Bos taurus Cleavage and polyadenylation specificity factor subunit 6 (CPSF6)

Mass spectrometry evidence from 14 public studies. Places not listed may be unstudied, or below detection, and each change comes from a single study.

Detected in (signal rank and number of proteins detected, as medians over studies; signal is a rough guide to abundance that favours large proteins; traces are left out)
MDBK cells	rank 880 of 3100 (1 study)
MDBK cells (Bos taurus with Caprine alphaherpesvirus 1)	rank 890 of 3100 (1 study)
anterior pituitary	rank 1300 of 3800 (1 study)
myoblasts	rank 1500 of 4800 (1 study)
arcuate nucleus	rank 1500 of 4300 (1 study)
blastocyst	rank 1100 of 2200 (2 studies)
endometrial epithelial cells	rank 1000 of 1700 (1 study)
submandibular gland	rank 1400 of 3100 (1 study)
testis	rank 1700 of 4400 (1 study)
rumen epithelium	rank 1500 of 3000 (1 study)
cumulus cells	rank 1400 of 2100 (1 study)
kidney	rank 3000 of 5200 (1 study)

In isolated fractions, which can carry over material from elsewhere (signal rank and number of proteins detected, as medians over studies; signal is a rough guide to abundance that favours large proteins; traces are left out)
endometrium, decellularized extracellular matrix	rank 520 of 1900 (1 study)

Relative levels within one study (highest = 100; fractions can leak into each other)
endometrium decellularized extracellular matrix 100, ovarian medulla decellularized extracellular matrix 45, oviduct decellularized extracellular matrix 42, ovarian cortex decellularized extracellular matrix 28

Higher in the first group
blastocyst vs 8-12 cell stage [pools of 4 in vivo-developed embryos from Holstein donor cows]: quantified only in blastocyst (n=4)

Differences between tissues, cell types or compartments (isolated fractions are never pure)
endometrium vs oviduct [Bos taurus decellularized extracellular matrix]: 2.2× higher (n=10)